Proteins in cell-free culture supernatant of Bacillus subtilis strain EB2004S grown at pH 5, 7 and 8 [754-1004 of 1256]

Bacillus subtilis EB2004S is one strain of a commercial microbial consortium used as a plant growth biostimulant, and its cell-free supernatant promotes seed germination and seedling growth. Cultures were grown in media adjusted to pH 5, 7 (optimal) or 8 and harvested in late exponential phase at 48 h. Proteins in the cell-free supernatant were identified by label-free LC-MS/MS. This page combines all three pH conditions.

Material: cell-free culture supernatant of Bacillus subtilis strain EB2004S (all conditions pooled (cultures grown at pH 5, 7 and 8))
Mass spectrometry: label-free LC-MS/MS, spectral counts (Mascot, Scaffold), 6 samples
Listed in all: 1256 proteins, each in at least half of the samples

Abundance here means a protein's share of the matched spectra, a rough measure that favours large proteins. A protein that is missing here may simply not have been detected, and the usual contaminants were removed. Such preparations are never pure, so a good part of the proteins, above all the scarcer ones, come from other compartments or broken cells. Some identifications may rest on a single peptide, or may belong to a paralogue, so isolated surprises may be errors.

| rank | id | protein name | abundance (ppm) | found in |
| --- | --- | --- | --- | --- |
| 754 | rimP | Ribosome maturation factor RimP | 130 | 6/6 |
| 755 | WP_019257782.1 | general stress protein 18 | 130 | 6/6 |
| 756 | WP_060399218.1 | ketol-acid reductoisomerase | 130 | 6/6 |
| 757 | rpsJ | Small ribosomal subunit protein uS10 | 130 | 6/6 |
| 758 | 2W8D | Chain B, Processed Glycerol Phosphate Lipoteichoic Acid Synthase 2 | 130 | 5/6 |
| 759 | WP_003325333.1 | YrrS family protein | 130 | 3/6 |
| 760 | WP_060399727.1 | nitrate reductase molybdenum cofactor assembly chaperone | 130 | 6/6 |
| 761 | WP_013390721.1 | spore cortex biosynthesis protein YabQ | 130 | 6/6 |
| 762 | WP_100506696.1 | succinate-semialdehyde dehydrogenase | 130 | 6/6 |
| 763 | ywiB | Uncharacterized beta-barrel protein YwiB | 130 | 6/6 |
| 764 | QKJ79622.1 |  | 130 | 5/6 |
| 765 | QKS02917.1 | dihydroneopterin aldolase | 130 | 5/6 |
| 766 | WP_060398316.1 | heme-based aerotactic transducer HemAT | 130 | 6/6 |
| 767 | NP_389573.3 | cell shape determination factor | 130 | 4/6 |
| 768 | WP_003240689.1 |  | 130 | 6/6 |
| 769 | WP_060398550.1 | inositol monophosphatase family protein | 130 | 6/6 |
| 770 | QRQ52784.1 | L-lactate dehydrogenase | 130 | 5/6 |
| 771 | lexA | LexA repressor | 130 | 6/6 |
| 772 | WP_060397779.1 | peptidyl-prolyl cis-trans isomerase | 130 | 6/6 |
| 773 | WP_173613960.1 | amidohydrolase family protein | 130 | 5/6 |
| 774 | QKS03014.1 | glutamine--fructose-6-phosphate transaminase (isomerizing) | 120 | 6/6 |
| 775 | WP_003239263.1 |  | 120 | 5/6 |
| 776 | QNK37331.1 |  | 120 | 6/6 |
| 777 | WP_032731661.1 | ribokinase | 120 | 6/6 |
| 778 | infC | Translation initiation factor IF-3 | 120 | 6/6 |
| 779 | WP_187956914.1 | glucose kinase GlcK | 120 | 6/6 |
| 780 | WP_014471078.1 | N-acetylglucosamine-6-phosphate deacetylase | 120 | 6/6 |
| 781 | WP_060398602.1 | sirohydrochlorin chelatase | 120 | 5/6 |
| 782 | putC | 1-pyrroline-5-carboxylate dehydrogenase 2 | 120 | 3/6 |
| 783 | 2QHA | Chain B, Beta-1,4-mannanase | 120 | 5/6 |
| 784 | QKS02913.1 | cysteine synthase A | 120 | 3/6 |
| 785 | CON33863.1 | molecular chaperone DnaK | 120 | 4/6 |
| 786 | WP_148962001.1 | branched-chain amino acid dehydrogenase | 120 | 5/6 |
| 787 | ykuJ | Uncharacterized protein YkuJ | 120 | 6/6 |
| 788 | WP_060398618.1 | ribosome maturation factor RimM | 120 | 5/6 |
| 789 | WP_035690446.1 | peptide ABC transporter substrate-binding protein | 120 | 6/6 |
| 790 | WP_003237647.1 | acyl-CoA thioesterase | 120 | 6/6 |
| 791 | WP_060397808.1 | DUF1343 domain-containing protein | 120 | 5/6 |
| 792 | WP_003237678.1 | DNA polymerase/3'-5' exonuclease PolX | 120 | 4/6 |
| 793 | WP_060399788.1 | M28 family metallopeptidase | 120 | 3/6 |
| 794 | WP_003328913.1 | elongation factor Ts | 120 | 5/6 |
| 795 | WP_064814599.1 | PTS sugar transporter subunit IIA | 120 | 6/6 |
| 796 | yrzL | UPF0297 protein YrzL | 120 | 6/6 |
| 797 | WP_060399055.1 | molecular chaperone DnaJ | 120 | 6/6 |
| 798 | WP_014114559.1 | chitosanase | 120 | 3/6 |
| 799 | mbl | Cell shape-determining protein Mbl | 120 | 5/6 |
| 800 | WP_060399829.1 | catalase | 110 | 6/6 |
| 801 | WP_003241828.1 | lytic polysaccharide monooxygenase | 110 | 6/6 |
| 802 | WP_003241874.1 | hypothetical protein | 110 | 5/6 |
| 803 | 1F51 | Chain H, SPORULATION INITIATION PHOSPHOTRANSFERASE F | 110 | 6/6 |
| 804 | WP_019257668.1 | phosphoribosylglycinamide formyltransferase | 110 | 6/6 |
| 805 | WP_003325469.1 | acetyl-CoA carboxylase biotin carboxylase subunit | 110 | 6/6 |
| 806 | WP_004429658.1 | cold-shock protein | 110 | 6/6 |
| 807 | WP_004398136.1 |  | 110 | 5/6 |
| 808 | WP_088112164.1 | hotdog fold thioesterase | 110 | 5/6 |
| 809 | WP_019258363.1 |  | 110 | 6/6 |
| 810 | WP_060399238.1 | glycolate oxidase subunit GlcD | 110 | 6/6 |
| 811 | QKS02887.1 | pur operon repressor | 110 | 5/6 |
| 812 | WP_060398147.1 | pectate lyase | 110 | 4/6 |
| 813 | QKS05206.1 | biofilm matrix protein TasA | 110 | 5/6 |
| 814 | WP_087990695.1 | biofilm matrix protein TasA | 110 | 6/6 |
| 815 | WP_003242042.1 | DNA integrity scanning diadenylate cyclase DisA | 110 | 5/6 |
| 816 | WP_060398176.1 | amidohydrolase | 110 | 6/6 |
| 817 | WP_060399617.1 | teichoic acids export ABC transporter ATP-binding subunit TagH | 110 | 6/6 |
| 818 | murB | UDP-N-acetylenolpyruvoylglucosamine reductase | 110 | 6/6 |
| 819 | QKS05066.1 | thiol-disulfide oxidoreductase ResA | 110 | 6/6 |
| 820 | WP_060399508.1 |  | 110 | 6/6 |
| 821 | WP_060399226.1 | aspartate kinase | 110 | 5/6 |
| 822 | WP_060399639.1 | ribose ABC transporter substrate-binding protein RbsB | 110 | 5/6 |
| 823 | WP_041906943.1 | chaperone CsaA | 110 | 5/6 |
| 824 | WP_003241021.1 | (S)-benzoin forming benzil reductase | 110 | 3/6 |
| 825 | WP_087991295.1 | aspartate aminotransferase family protein | 110 | 6/6 |
| 826 | kbl | 8-amino-7-oxononanoate synthase 1 | 110 | 5/6 |
| 827 | WP_060399773.1 | LLM class flavin-dependent oxidoreductase | 110 | 3/6 |
| 828 | QKS02908.1 | hypoxanthine phosphoribosyltransferase | 110 | 4/6 |
| 829 | WP_181219294.1 | non-ribosomal plipastatin synthetase PpsD | 110 | 5/6 |
| 830 | WP_003326987.1 | serine protease | 110 | 6/6 |
| 831 | WP_003237259.1 | metal-binding protein ZinT | 100 | 6/6 |
| 832 | WP_060399257.1 | dephospho-CoA kinase | 100 | 6/6 |
| 833 | WP_003328971.1 | signal recognition particle protein | 100 | 6/6 |
| 834 | WP_060399278.1 | amidohydrolase | 100 | 6/6 |
| 835 | cssR | Transcriptional regulatory protein CssR | 100 | 3/6 |
| 836 | WP_003245665.1 | 6-carboxytetrahydropterin synthase QueD | 100 | 5/6 |
| 837 | WP_060398673.1 | hypothetical protein | 100 | 6/6 |
| 838 | QKS04282.1 | heme A synthase CtaA | 100 | 6/6 |
| 839 | WP_060399930.1 | response regulator aspartate phosphatase RapG | 100 | 5/6 |
| 840 | WP_060398340.1 | damage-inducible protein DinB | 100 | 4/6 |
| 841 | WP_087991800.1 | rhodanese-related sulfurtransferase | 100 | 5/6 |
| 842 | WP_060399039.1 | DEAD-box ATP-dependent RNA helicase CshB | 99 | 6/6 |
| 843 | WP_060398840.1 | alpha/beta hydrolase | 99 | 5/6 |
| 844 | WP_144500467.1 | LLM class flavin-dependent oxidoreductase | 99 | 4/6 |
| 845 | WP_003235790.1 | threonylcarbamoyl-AMP synthase | 99 | 5/6 |
| 846 | WP_003241066.1 | guanosine ABC transporter substrate-binding protein NupN | 99 | 6/6 |
| 847 | WP_060399520.1 | sigma factor SigB/phosphatase RsbP regulator RsbQ | 99 | 6/6 |
| 848 | WP_060398400.1 | hypothetical protein | 98 | 6/6 |
| 849 | WP_060399772.1 | serine protease Vpr | 98 | 4/6 |
| 850 | WP_060399340.1 | DNA starvation/stationary phase protection protein | 97 | 5/6 |
| 851 | WP_003155466.1 | thioredoxin-dependent thiol peroxidase | 97 | 4/6 |
| 852 | WP_060400066.1 | UTP--glucose-1-phosphate uridylyltransferase GalU | 97 | 6/6 |
| 853 | WP_060399308.1 | cytochrome P450 | 97 | 4/6 |
| 854 | 2V36 | Chain D, GAMMA-GLUTAMYLTRANSPEPTIDASE SMALL CHAIN | 97 | 4/6 |
| 855 | ftsL | Cell division protein FtsL | 97 | 5/6 |
| 856 | WP_060399350.1 | isochorismate synthase MenF | 96 | 3/6 |
| 857 | WP_087990577.1 | thiol-disulfide oxidoreductase ResA | 96 | 4/6 |
| 858 | lon1 | Lon protease 1 | 96 | 4/6 |
| 859 | WP_038459640.1 | glucose-6-phosphate isomerase | 96 | 5/6 |
| 860 | rpsR | Small ribosomal subunit protein bS18 | 96 | 5/6 |
| 861 | WP_080009796.1 | penicillin-binding protein 2B | 95 | 5/6 |
| 862 | WP_060399557.1 | TIGR00730 family Rossman fold protein | 95 | 6/6 |
| 863 | WP_013353287.1 | 1,4-dihydroxy-2-naphthoyl-CoA synthase | 94 | 3/6 |
| 864 | WP_019258467.1 | OsmC family protein | 94 | 5/6 |
| 865 | WP_010335269.1 | two-component system response regulator PhoP | 94 | 5/6 |
| 866 | WP_003238669.1 | YggS family pyridoxal phosphate-dependent enzyme | 93 | 6/6 |
| 867 | WP_187957486.1 | redox-regulated ATPase YchF | 93 | 4/6 |
| 868 | WP_014470070.1 | SMI1/KNR4 family protein | 92 | 6/6 |
| 869 | QRQ50941.1 | cytidine deaminase | 92 | 6/6 |
| 870 | WP_003326411.1 | cytochrome aa3 quinol oxidase subunit III | 92 | 5/6 |
| 871 | QKS04970.1 | 5-dehydro-4-deoxy-D-glucuronate isomerase | 92 | 5/6 |
| 872 | QKS05453.1 |  | 92 | 4/6 |
| 873 | QOR91044.1 | molecular chaperone HtpG | 92 | 5/6 |
| 874 | rpmI | Large ribosomal subunit protein bL35 | 92 | 5/6 |
| 875 | WP_019257713.1 | GNAT family N-acetyltransferase | 92 | 5/6 |
| 876 | WP_003238180.1 |  | 91 | 6/6 |
| 877 | QOJ82410.1 | PTS sugar transporter subunit IIB | 91 | 4/6 |
| 878 | WP_060400038.1 | diaminopimelate decarboxylase | 90 | 5/6 |
| 879 | QNK38361.1 | L-serine ammonia-lyase, iron-sulfur-dependent, subunit alpha | 90 | 5/6 |
| 880 | WP_060399027.1 | LTA synthase family protein | 90 | 5/6 |
| 881 | QKS05868.1 | lipoyl synthase | 90 | 5/6 |
| 882 | WP_003237908.1 | bacillithiol system redox-active protein YtxJ | 90 | 5/6 |
| 883 | WP_003235392.1 | imidazoleglycerol-phosphate dehydratase HisB | 89 | 6/6 |
| 884 | WP_192858046.1 | flagellar assembly protein FliW | 89 | 5/6 |
| 885 | WP_003235166.1 | hypothetical protein | 89 | 6/6 |
| 886 | QPG31064.1 | YpiB family protein | 89 | 4/6 |
| 887 | WP_003327733.1 | ferrochelatase | 88 | 6/6 |
| 888 | ilvK | Branched-chain-amino-acid aminotransferase 2 | 88 | 4/6 |
| 889 | QKS03431.1 | CamS family sex pheromone protein | 88 | 4/6 |
| 890 | WP_085185794.1 | oxalate decarboxylase | 87 | 5/6 |
| 891 | WP_060399506.1 | PH domain-containing protein | 87 | 4/6 |
| 892 | WP_119914252.1 | methionine ABC transporter substrate-binding lipoprotein MetQ | 87 | 6/6 |
| 893 | WP_060399525.1 | arabinogalactan oligomer ABC transporter substrate-binding protein GanS | 86 | 6/6 |
| 894 | ymcA | Uncharacterized protein YmcA | 86 | 6/6 |
| 895 | murAB | UDP-N-acetylglucosamine 1-carboxyvinyltransferase 2 | 86 | 6/6 |
| 896 | QKS06552.1 |  | 85 | 6/6 |
| 897 | WP_060399780.1 | iron uptake system lipoprotein EfeM | 85 | 5/6 |
| 898 | WP_003328637.1 | multifunctional 2',3'-cyclic-nucleotide 2'-phosphodiesterase/3'-nucleotidase/5'-nucleotidase | 85 | 5/6 |
| 899 | WP_003238531.1 | flagellar hook assembly protein FlgD | 85 | 6/6 |
| 900 | COM80804.1 |  | 85 | 4/6 |
| 901 | WP_003239988.1 | VOC family protein | 85 | 6/6 |
| 902 | WP_003328947.1 | flagellar M-ring protein FliF | 85 | 5/6 |
| 903 | QPF44736.1 | tRNA (uridine(34)/cytosine(34)/5-carboxymethylaminomethyluridine(34)-2'-O)-methyltransferase TrmL | 83 | 4/6 |
| 904 | WP_003241083.1 | kinase-associated lipoprotein KapB | 83 | 5/6 |
| 905 | WP_060399370.1 | methyl-accepting chemotaxis protein McpB | 83 | 6/6 |
| 906 | WP_060399822.1 | 5-methyltetrahydropteroyltriglutamate--homocysteine S-methyltransferase | 83 | 5/6 |
| 907 | WP_148963014.1 | LamB/YcsF family protein | 83 | 6/6 |
| 908 | WP_013353157.1 | citrate synthase | 83 | 6/6 |
| 909 | SPY11229.1 | Uncharacterized conserved protein | 81 | 6/6 |
| 910 | WP_060399240.1 | VOC family protein | 81 | 6/6 |
| 911 | WP_080010786.1 |  | 80 | 3/6 |
| 912 | WP_087991031.1 | N-acetyldiaminopimelate deacetylase | 80 | 6/6 |
| 913 | WP_187956587.1 | lactate utilization iron-sulfur protein LutB | 80 | 6/6 |
| 914 | WP_087990589.1 | hypothetical protein | 79 | 4/6 |
| 915 | WP_060398414.1 | YjgB family protein | 78 | 5/6 |
| 916 | WP_004397873.1 |  | 77 | 4/6 |
| 917 | QKS04367.1 | 23S rRNA (adenine(2503)-C(2))-methyltransferase RlmN | 76 | 4/6 |
| 918 | QKS05191.1 | type II 3-dehydroquinate dehydratase | 76 | 6/6 |
| 919 | WP_003242126.1 | aminoacyl-tRNA hydrolase | 75 | 6/6 |
| 920 | WP_060398940.1 | hydroxymethylglutaryl-CoA synthase family protein | 75 | 4/6 |
| 921 | WP_060399122.1 | bifunctional cytochrome P450/NADPH--P450 reductase CypB | 75 | 5/6 |
| 922 | CON33899.1 |  | 75 | 6/6 |
| 923 | WP_060398280.1 | YlbF family regulator | 74 | 6/6 |
| 924 | WP_060398319.1 | SDR family oxidoreductase | 74 | 6/6 |
| 925 | WP_181217052.1 | cell division protein FtsA | 74 | 6/6 |
| 926 | WP_032731917.1 | YebC/PmpR family DNA-binding transcriptional regulator | 74 | 5/6 |
| 927 | WP_019258297.1 | Cof-type HAD-IIB family hydrolase | 74 | 6/6 |
| 928 | WP_032732054.1 | flagellar protein export ATPase FliI | 73 | 5/6 |
| 929 | rpmE2 | Large ribosomal subunit protein bL31B | 73 | 6/6 |
| 930 | WP_060397791.1 | class I SAM-dependent methyltransferase | 73 | 6/6 |
| 931 | WP_148962597.1 | HAD family phosphatase | 73 | 6/6 |
| 932 | COO20627.1 |  | 73 | 5/6 |
| 933 | QOJ80245.1 | acetyl-CoA carboxylase biotin carboxylase subunit | 73 | 4/6 |
| 934 | WP_060399767.1 | glycosyltransferase family 2 protein | 73 | 3/6 |
| 935 | QNA81180.1 | succinate dehydrogenase iron-sulfur subunit | 72 | 6/6 |
| 936 | WP_087992690.1 | UDP-N-acetylglucosamine 1-carboxyvinyltransferase | 72 | 5/6 |
| 937 | WP_013353163.1 | NADP-dependent malic enzyme | 72 | 3/6 |
| 938 | WP_134980920.1 | cadmium-translocating P-type ATPase | 71 | 3/6 |
| 939 | rsmG | Ribosomal RNA small subunit methyltransferase G | 71 | 4/6 |
| 940 | QKS04424.1 | flagellar motor switch phosphatase FliY | 71 | 6/6 |
| 941 | 5NJT |  | 70 | 3/6 |
| 942 | WP_060398074.1 | NAD-dependent DNA ligase LigA | 70 | 5/6 |
| 943 | tgt | Queuine tRNA-ribosyltransferase | 70 | 4/6 |
| 944 | WP_003328812.1 | class 1b ribonucleoside-diphosphate reductase subunit alpha | 70 | 3/6 |
| 945 | WP_148983362.1 | nitroreductase family protein | 70 | 6/6 |
| 946 | WP_060398643.1 | bifunctional riboflavin kinase/FAD synthetase | 70 | 5/6 |
| 947 | 4MKF | Chain B, Adenylate kinase | 70 | 4/6 |
| 948 | WP_015240666.1 | C40 family peptidase | 69 | 3/6 |
| 949 | WP_174616575.1 | L-lactate dehydrogenase | 69 | 5/6 |
| 950 | QKS06469.1 |  | 69 | 4/6 |
| 951 | WP_003328619.1 | CitMHS family transporter | 69 | 6/6 |
| 952 | WP_187956870.1 | NAD-dependent malic enzyme | 68 | 4/6 |
| 953 | WP_003237634.1 | metallophosphoesterase | 68 | 3/6 |
| 954 | pncA | Uncharacterized isochorismatase family protein PncA | 68 | 3/6 |
| 955 | WP_087992877.1 | rhodanese-like domain-containing protein | 68 | 4/6 |
| 956 | QKS03605.1 | MarR family transcriptional regulator | 67 | 4/6 |
| 957 | WP_003329132.1 | pyruvate dehydrogenase complex dihydrolipoyllysine-residue acetyltransferase | 67 | 5/6 |
| 958 | WP_060397947.1 | DNA topoisomerase III | 67 | 3/6 |
| 959 | WP_013353156.1 | NADP-dependent isocitrate dehydrogenase | 67 | 5/6 |
| 960 | QKS05079.1 | bifunctional diaminohydroxyphosphoribosylaminopyrimidine deaminase/5-amino-6-(5-phosphoribosylamino)uracil reductase RibD | 67 | 6/6 |
| 961 | WP_003241254.1 |  | 66 | 4/6 |
| 962 | WP_003235384.1 | bifunctional phosphoribosyl-AMP cyclohydrolase/phosphoribosyl-ATP diphosphatase HisIE | 66 | 6/6 |
| 963 | WP_013353368.1 | Lrp/AsnC family transcriptional regulator | 66 | 4/6 |
| 964 | WP_003238889.1 | molybdopterin converting factor subunit 1 | 65 | 6/6 |
| 965 | QKS05150.1 | dihydrolipoyl dehydrogenase | 65 | 6/6 |
| 966 | rpmA | Large ribosomal subunit protein bL27 | 65 | 5/6 |
| 967 | QPF46332.1 | ABC transporter substrate-binding protein | 65 | 6/6 |
| 968 | WP_013353675.1 | (Fe-S)-binding protein | 65 | 6/6 |
| 969 | 2KL5 | Chain A, Uncharacterized protein yutD | 65 | 5/6 |
| 970 | QNA81372.1 |  | 65 | 6/6 |
| 971 | WP_181220197.1 | cytochrome c-551 | 65 | 6/6 |
| 972 | CON26675.1 |  | 65 | 5/6 |
| 973 | WP_003235405.1 |  | 65 | 5/6 |
| 974 | spoVG | Putative septation protein SpoVG | 64 | 5/6 |
| 975 | rpoY | DNA-directed RNA polymerase subunit epsilon | 64 | 3/6 |
| 976 | WP_148982850.1 | FMN-binding negative transcriptional regulator | 64 | 5/6 |
| 977 | QKS06801.1 | universal stress protein | 64 | 4/6 |
| 978 | WP_087992152.1 | N-acetyltransferase | 63 | 4/6 |
| 979 | guaB | Inosine-5'-monophosphate dehydrogenase | 63 | 4/6 |
| 980 | WP_060399176.1 | phage tail protein | 63 | 3/6 |
| 981 | WP_003237333.1 | anti-sigma-V factor rsiV | 63 | 3/6 |
| 982 | WP_003237078.1 |  | 63 | 4/6 |
| 983 | WP_060399670.1 | flagellar hook-basal body complex protein FlhO | 62 | 4/6 |
| 984 | WP_060398586.1 | peptidoglycan editing factor PgeF | 62 | 5/6 |
| 985 | QRQ54096.1 | flagellar basal body rod protein FlgG | 61 | 5/6 |
| 986 | QRQ51687.1 |  | 61 | 5/6 |
| 987 | QOJ83665.1 | alanine:cation symporter family protein | 61 | 5/6 |
| 988 | WP_019259755.1 | Crp/Fnr family transcriptional regulator ArfM | 61 | 5/6 |
| 989 | QPG32076.1 | phosphatase PhoE | 61 | 4/6 |
| 990 | WP_147772744.1 | hypothetical protein | 60 | 5/6 |
| 991 | yqzD | Uncharacterized protein YqzD | 60 | 4/6 |
| 992 | WP_003327286.1 | phosphoenolpyruvate--protein phosphotransferase | 59 | 4/6 |
| 993 | WP_013390689.1 | hydroxyethylthiazole kinase | 59 | 5/6 |
| 994 | WP_060398333.1 | cell wall-associated protease WprA | 59 | 4/6 |
| 995 | ribBA | Riboflavin biosynthesis protein RibBA | 59 | 3/6 |
| 996 | QKS03415.1 | phosphoribosylformylglycinamidine synthase subunit PurQ | 59 | 5/6 |
| 997 | yrbF | Sec translocon accessory complex subunit YrbF | 59 | 6/6 |
| 998 | atpG | ATP synthase gamma chain | 58 | 5/6 |
| 999 | QPG31599.1 | 16S rRNA (cytosine(1402)-N(4))-methyltransferase RsmH | 58 | 3/6 |
| 1000 | WP_181218070.1 | transcription-repair coupling factor | 58 | 3/6 |
| 1001 | WP_003327023.1 | Fe-S cluster assembly protein SufD | 58 | 4/6 |
| 1002 | WP_109571617.1 | peptide deformylase | 57 | 6/6 |
| 1003 | WP_013352283.1 | ribosome recycling factor | 57 | 4/6 |
| 1004 | QKS04108.1 | organic hydroperoxide resistance protein | 57 | 4/6 |